**DNPEP (Uncharacterized protein), Cavia porcellus [H0UZD4]**

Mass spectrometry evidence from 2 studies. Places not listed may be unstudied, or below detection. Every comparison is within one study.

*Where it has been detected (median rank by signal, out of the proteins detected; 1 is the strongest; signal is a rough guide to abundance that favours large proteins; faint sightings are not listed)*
retina  #630 of 6600 (1 study)
choroid  #1100 of 6700 (1 study)
sclera  #1100 of 6100 (1 study)
cochlea  #790 of 1300 (1 study)